# ERLEC1 Endoplasmic reticulum lectin 1, Homo sapiens (entries 1 to 225 of 677)

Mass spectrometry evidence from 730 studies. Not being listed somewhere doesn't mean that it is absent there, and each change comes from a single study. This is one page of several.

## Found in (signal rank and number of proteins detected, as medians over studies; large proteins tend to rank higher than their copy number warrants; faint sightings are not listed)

  oocytes | no. 190 of 1900 (1 study)
  2-cell embryo | no. 430 of 6100 (1 study)
  germinal vesicle oocytes | no. 600 of 6000 (1 study)
  OMM2.5 cells | no. 460 of 3400 (1 study)
  bone marrow plasma cells | no. 560 of 4900 (2 studies, 480 to 640)
  NCI-H929 cells | no. 980 of 8500 (1 study)
  foreskin fibroblasts | no. 930 of 7200 (1 study)
  femoral artery | no. 720 of 3600 (1 study)
  blastocyst | no. 930 of 5800 (1 study)
  exocrine pancreas | no. 970 of 5800 (2 studies, 620 to 1300)
  TT cells | no. 1200 of 8100 (1 study)
  valve interstitial cells | no. 1200 of 7600 (1 study)
  placental villi (Homo sapiens with Zika virus) | no. 810 of 3200 (1 study)
  fibroblasts (Homo sapiens with Human betaherpesvirus 5) | no. 1200 of 6900 (1 study)
  testis | no. 1100 of 5700 (1 study)
  HFFF-TERT fibroblasts (Homo sapiens with Human betaherpesvirus 5) | no. 1300 of 7000 (2 studies)
  iPSC-derived cardioids | no. 1000 of 4600 (1 study)
  placental villi | no. 890 of 3200 (1 study)
  placenta | no. 710 of 2000 (2 studies, 500 to 910)
  HFFF2 cells (Homo sapiens with Human betaherpesvirus 5) | no. 1400 of 6800 (1 study)
  proximal tubular epithelial cells | no. 1400 of 6400 (1 study)
  nasal mucosa | no. 1100 of 4000 (1 study)
  N/TERT-1 keratinocytes | no. 1500 of 6900 (1 study)
  Hs 578T cells | no. 1400 of 5800 (1 study)
  chorionic villi | no. 720 of 1500 (1 study)
  placenta barrier model | no. 1600 of 7000 (1 study)
  right atrial appendage | no. 1200 of 3900 (1 study)
  pancreas | no. 1300 of 4500 (5 studies, 1100 to 3200)
  HBLAK cells | no. 960 of 2400 (1 study)
  LGG275 astrocytoma cells | no. 1400 of 5300 (1 study)
  U-87 MG cells | no. 1700 of 7400 (3 studies, 1500 to 3500)
  aortic smooth muscle cells | no. 1500 of 5300 (1 study)
  sperm | no. 1500 of 5000 (5 studies, 1300 to 1800)
  skeletal muscle myotubes | no. 1200 of 3300 (1 study)
  kidney tubular epithelial cells | no. 2000 of 9200 (1 study)
  bile duct | no. 1400 of 4600 (1 study)
  mammary xenograft tumor (Homo sapiens with Mus musculus) | no. 1900 of 8100 (1 study)
  myospheres | no. 1100 of 2500 (1 study)
  skin tumor | no. 1700 of 6500 (1 study)
  HFFF2 cells | no. 1800 of 6700 (1 study)
  cholangiocytes | no. 1900 of 7500 (1 study)
  DKFZ-BT40 cells | no. 1600 of 5600 (1 study)
  temporal artery | no. 1400 of 4200 (1 study)
  SGBS preadipocytes | no. 1100 of 2600 (1 study)
  dentate gyrus | no. 1500 of 4900 (1 study)
  MRC-5 cells (Homo sapiens with Simian adenovirus Y25 with Severe acute respiratory syndrome coronavirus 2) | no. 1700 of 5900 (1 study)
  pancreatic neuroendocrine neoplasm | no. 1900 of 7000 (1 study)
  SU.86.86 cells | no. 2000 of 7900 (1 study)
  granulosa cells | no. 1400 of 4000 (4 studies, 750 to 2800)
  ARPE-19 cells | no. 2100 of 8300 (1 study)
  SK-N-SH cells (Homo sapiens with Severe acute respiratory syndrome coronavirus 2) | no. 1600 of 4600 (1 study)
  3D bone model | no. 1300 of 3300 (1 study)
  cultured adipocytes | no. 1800 of 6000 (1 study)
  cancer-associated fibroblasts | no. 1900 of 6700 (2 studies, 1100 to 2700)
  astrocytes (Homo sapiens with Human immunodeficiency virus 1 with Severe acute respiratory syndrome coronavirus 2) | no. 1700 of 5600 (1 study)
  astrocytes (Homo sapiens with Severe acute respiratory syndrome coronavirus 2) | no. 1700 of 5600 (1 study)
  DKFZ-BT66 cells | no. 1800 of 5700 (1 study)
  pancreatic islets | no. 1600 of 4700 (3 studies, 1300 to 1700)
  Huh7 cells (Homo sapiens with Severe acute respiratory syndrome coronavirus 2) | no. 2100 of 7600 (1 study)
  H441 cells | no. 2100 of 7600 (3 studies, 1700 to 3100)
  KGN cells | no. 1500 of 4100 (3 studies, 1500 to 3200)
  SW1463 cells | no. 2200 of 8600 (1 study)
  muscle-tendon tissue | no. 1300 of 3000 (1 study)
  MRC-5 cells | no. 1800 of 5900 (1 study)
  mesenchymal stem cells | no. 1700 of 4800 (4 studies, 1400 to 2800)
  NCI-H660 cells | no. 2400 of 9500 (1 study)
  pancreatic tumor epithelium | no. 1400 of 3200 (1 study)
  H4 cells | no. 1700 of 5100 (1 study)
  dermal fibroblasts | no. 1800 of 5700 (8 studies, middle half 1500 to 2300)
  COR-L24 cells | no. 2200 of 8500 (1 study)
  fibroblasts (Homo sapiens with Murine respirovirus) | no. 2100 of 7300 (1 study)
  NCI-H1568 cells | no. 2100 of 7200 (1 study)
  BT-20 cells | no. 2200 of 8100 (1 study)
  iPSC-derived dopaminergic neurons | no. 2300 of 8800 (1 study)
  colorectal cancer organoids | no. 2000 of 6300 (2 studies, 1900 to 2000)
  differentiated neural progenitor cells | no. 1900 of 5900 (1 study)
  fibroblasts | no. 1900 of 5700 (6 studies, 1300 to 2800)
  gingival fibroblasts (Homo sapiens with Human alphaherpesvirus 1) | no. 1800 of 5200 (1 study)
  pancreatic tumor | no. 2300 of 8200 (2 studies, 1800 to 2800)
  AMO-1 cells | no. 1800 of 5300 (1 study)
  HFF-1 cells (Homo sapiens with Human betaherpesvirus 5) | no. 1800 of 5100 (1 study)
  Huh7 cells (Homo sapiens with MERS coronavirus) | no. 2100 of 6900 (1 study)
  iPSC-derived neuronal cells | no. 2200 of 7600 (1 study)
  KMS-34 cells | no. 1800 of 4700 (1 study)
  Tig120 fibroblasts | no. 1500 of 3500 (1 study)
  Calu-3 cells (Homo sapiens with Severe acute respiratory syndrome coronavirus 2) | no. 2200 of 7400 (4 studies, 1800 to 2900)
  pericytes | no. 2100 of 6500 (1 study)
  A549 cells (Homo sapiens with Simian adenovirus Y25 with Severe acute respiratory syndrome coronavirus 2) | no. 2100 of 6400 (1 study)
  1411H cells | no. 1200 of 2100 (1 study)
  bone marrow mesenchymal stem cells | no. 2200 of 7100 (1 study)
  Huh7 cells (Homo sapiens with SARS coronavirus) | no. 2100 of 6500 (1 study)
  osteoblasts | no. 2200 of 7100 (1 study)
  neurons | no. 2000 of 5800 (1 study)
  prefrontal cortex | no. 2500 of 8500 (1 study)
  pancreatic duct-like organoids | no. 1900 of 5200 (2 studies, 1800 to 2000)
  occipital cortex | no. 1700 of 3800 (1 study)
  iPSC-derived neural cells | no. 2400 of 8300 (1 study)
  liver spheroids | no. 2100 of 5900 (1 study)
  induced hepatocytes | no. 2100 of 5900 (1 study)
  A549 cells (Homo sapiens with Severe acute respiratory syndrome coronavirus 2) | no. 2100 of 6000 (2 studies, 1600 to 2600)
  hepatic stellate cells | no. 2200 of 6400 (1 study)
  giant cell tumor of bone cells | no. 2300 of 7000 (1 study)
  Huh7 cells | no. 2300 of 7300 (10 studies, middle half 2100 to 3100)
  synovial membrane | no. 2300 of 7000 (1 study)
  exocrine pancreas parenchyma | no. 2100 of 5900 (1 study)
  HFF-1 cells | no. 2300 of 7200 (2 studies, 2000 to 2700)
  occipital artery | no. 1800 of 4200 (1 study)
  A549-hACE2 cells | no. 2200 of 6700 (1 study)
  skin-derived mast cells | no. 1800 of 4100 (1 study)
  pleura | no. 2000 of 5500 (1 study)
  Huh7 cells (Homo sapiens with Poliovirus) | no. 1200 of 1800 (1 study)
  SNU-C5 cells (Homo sapiens with Escherichia coli) | no. 2600 of 9100 (1 study)
  WI-38 cells | no. 1400 of 2500 (1 study)
  Calu-3 cells | no. 2400 of 7400 (2 studies, 1800 to 3000)
  A549-hACE2 cells (Homo sapiens with Severe acute respiratory syndrome coronavirus 2) | no. 2300 of 6700 (1 study)
  meibomian gland carcinoma cells | no. 1700 of 3800 (1 study)
  RPMI-8226 cells | no. 2200 of 6200 (2 studies, 2000 to 2400)
  iPSC-derived astrocytes | no. 2300 of 6800 (4 studies, 1900 to 2400)
  Huh7 cells (Homo sapiens with Dengue virus) | no. 1200 of 1800 (1 study)
  A-498 cells | no. 2400 of 7400 (1 study)
  NCH82 cells | no. 1400 of 2600 (1 study)
  CFPAC-1 cells | no. 1400 of 2300 (1 study)
  midbrain organoids | no. 2300 of 6300 (1 study)
  parietal cortex | no. 1700 of 3700 (1 study)
  lung tumor | no. 2200 of 5700 (4 studies, 1600 to 4000)
  SNU-C5 cells | no. 2600 of 8000 (1 study)
  HepG2 cells | no. 2400 of 6700 (17 studies, middle half 2000 to 2800)
  renal proximal tubular epithelial cells (Homo sapiens with BK polyomavirus) | no. 2300 of 6400 (1 study)
  T-ALL cells | no. 2500 of 7500 (1 study)
  iPSC-derived endothelial cells | no. 2400 of 6700 (1 study)
  cervical squamous cell carcinoma cells | no. 2300 of 6300 (1 study)
  entorhinal cortex | no. 2000 of 4800 (1 study)
  adipose-derived stem cells | no. 1600 of 3100 (1 study)
  breast tumor | no. 2000 of 4600 (3 studies, 1900 to 3500)
  colon | no. 2200 of 5800 (2 studies, 750 to 3700)
  HCCLM3 cells | no. 2200 of 5800 (1 study)
  renal proximal tubular epithelial cells | no. 2400 of 6400 (1 study)
  pericytes (Homo sapiens with Severe acute respiratory syndrome coronavirus 2) | no. 2400 of 6500 (1 study)
  adipocytes | no. 1800 of 3700 (2 studies)
  skull | no. 2100 of 5100 (1 study)
  cartilage chondrocytes | no. 1700 of 3100 (1 study)
  mature monocyte-derived dendritic cells (Homo sapiens with human herpesvirus 1) | no. 1800 of 3800 (1 study)
  NUGC-4 cells | no. 1500 of 2300 (1 study)
  THP-1 macrophages (Homo sapiens with Vaccinia virus) | no. 2600 of 7200 (1 study)
  urothelial tumor cells | no. 1800 of 3700 (1 study)
  OV231 cells | no. 2600 of 7200 (1 study)
  articular chondrocytes | no. 2600 of 7200 (1 study)
  1BR3-hTERT cells | no. 2600 of 7400 (1 study)
  T24 cells | no. 2400 of 6100 (2 studies, 1700 to 3100)
  lentoid bodies | no. 2900 of 8700 (1 study)
  KBM-7 cells | no. 2700 of 7500 (1 study)
  trophectoderm stem cells | no. 1700 of 3000 (1 study)
  organotypic epidermis | no. 2500 of 6700 (1 study)
  iPSC-derived retinal pigment epithelium | no. 2700 of 7600 (1 study)
  cortical organoids | no. 2200 of 4900 (4 studies, 1400 to 2700)
  PC-3 cells | no. 2600 of 6900 (7 studies, 1300 to 4700)
  carotid atherosclerotic plaque | no. 2100 of 4400 (1 study)
  WM239A cells | no. 2600 of 7200 (1 study)
  D283 Med cells | no. 3000 of 9600 (1 study)
  cerebral cortex | no. 2500 of 6200 (2 studies, 2100 to 2900)
  BJ-5ta cells | no. 2500 of 6400 (1 study)
  pancreatic cancer cells | no. 2500 of 6300 (3 studies, 1000 to 3900)
  craniopharyngioma | no. 1900 of 3600 (1 study)
  iPSC-derived midbrain dopaminergic neurons | no. 2600 of 6800 (2 studies, 2200 to 2900)
  pelvis | no. 2300 of 5400 (1 study)
  KYSE-270 cells | no. 2900 of 8300 (1 study)
  pericytes (Homo sapiens with Human immunodeficiency virus 1 with Severe acute respiratory syndrome coronavirus 2) | no. 2600 of 6500 (1 study)
  double-positive cells | no. 2400 of 5800 (1 study)
  telencephalic organoids | no. 2400 of 5900 (1 study)
  HepAD38 cells | no. 2100 of 4400 (1 study)
  U2OS cells | no. 2600 of 6700 (12 studies, middle half 1800 to 3300)
  limbal epithelial stem cells | no. 2000 of 4100 (1 study)
  monocyte-derived macrophages | no. 2400 of 5800 (5 studies, 2100 to 2900)
  cerebellum | no. 1900 of 3600 (2 studies, 1900 to 2000)
  iPSC-derived astrocytes (Homo sapiens with JC polyomavirus) | no. 2800 of 7600 (1 study)
  astrocytes | no. 2200 of 4800 (2 studies, 1700 to 2700)
  sensorimotor cortex | no. 1800 of 3200 (1 study)
  HFFF-TERT fibroblasts (Homo sapiens with human cytomegalovirus) | no. 2500 of 5800 (1 study)
  brain organoids (Homo sapiens with Oropouche virus) | no. 2300 of 5200 (1 study)
  QH cells | no. 1900 of 3500 (1 study)
  OECM-1 cells | no. 2700 of 6700 (1 study)
  vertebra bone marrow | no. 2400 of 5400 (1 study)
  Capan-2 cells | no. 2300 of 4900 (1 study)
  blood outgrowth endothelial cells | no. 3000 of 8300 (1 study)
  JJN-3 cells | no. 3000 of 8400 (1 study)
  UM-UC-3 cells | no. 2400 of 5200 (1 study)
  cerebral organoids | no. 2700 of 6800 (5 studies, 2200 to 3800)
  bronchoalveolar lavage fluid | no. 2300 of 4600 (1 study)
  middle temporal gyrus | no. 1900 of 3200 (1 study)
  HMC3 cells | no. 3000 of 8100 (2 studies, 2300 to 3700)
  MOLT-4 cells | no. 2400 of 5000 (1 study)
  AsPC-1 cells | no. 2700 of 6700 (1 study)
  HFFF-TERT fibroblasts | no. 2800 of 6900 (2 studies, 1900 to 3700)
  monocyte-derived mature dendritic cells (Homo sapiens with Human alphaherpesvirus 1) | no. 2100 of 3900 (1 study)
  LS1034 cells | no. 3000 of 7900 (1 study)
  prostate cancer organoids | no. 2800 of 7100 (1 study)
  CD4+ T cells | no. 3000 of 7700 (2 studies, 2600 to 3300)
  bone marrow mesenchymal stromal cells | no. 2300 of 4800 (2 studies, 1900 to 2700)
  PEO1 cells | no. 2700 of 6300 (1 study)
  cardiac fibroblasts | no. 2100 of 3900 (1 study)
  OMM2.3 cells | no. 1900 of 3300 (1 study)
  prostate tumor orthograft (Homo sapiens with Mus musculus) | no. 1900 of 3100 (1 study)
  stratum corneum | no. 2000 of 3500 (1 study)
  VCaP cells | no. 2700 of 6300 (2 studies, 2600 to 2800)
  U1 cells (Homo sapiens with Human immunodeficiency virus 1) | no. 2700 of 6400 (1 study)
  A549 cells (Homo sapiens with Human adenovirus C serotype 5) | no. 2600 of 5600 (1 study)
  A431 cells | no. 3100 of 8000 (2 studies, 2200 to 3900)
  cultured cancer cells | no. 3100 of 8300 (1 study)
  H1299 cells | no. 3000 of 7500 (2 studies, 2500 to 3500)
  retinal pigment epithelium | no. 2900 of 7100 (1 study)
  SK-BR-3 cells | no. 2600 of 5700 (2 studies, 2400 to 2800)
  A549 cells | no. 2800 of 6500 (22 studies, middle half 2300 to 3100)
  platelets | no. 2000 of 3500 (2 studies, 1800 to 2300)
  embryoid bodies | no. 2900 of 7200 (1 study)
  breast | no. 2800 of 6600 (2 studies, 2700 to 2900)
  A549 cells (Homo sapiens with Influenza A virus) | no. 2900 of 7100 (4 studies, 1800 to 3300)
  SK-N-SH cells (Homo sapiens with West Nile virus) | no. 2000 of 3200 (1 study)
  SK-N-SH cells (Homo sapiens with Japanese encephalitis virus) | no. 2000 of 3200 (1 study)
  OVCAR-3 cells | no. 3200 of 8700 (2 studies, 2700 to 3700)
  ovarian tumor | no. 3000 of 7300 (3 studies, 2700 to 4200)
  SK-MEL-28 cells | no. 3600 of 11000 (1 study)
  subcutaneous adipose tissue | no. 2400 of 4800 (2 studies, 2000 to 2800)
  HFFF-TERT fibroblasts (Homo sapiens with Vaccinia virus) | no. 2900 of 6900 (2 studies, 1900 to 3900)
  gastric cancer cell lines | no. 3000 of 7500 (1 study)
  Caco-2 cells | no. 3000 of 7400 (1 study)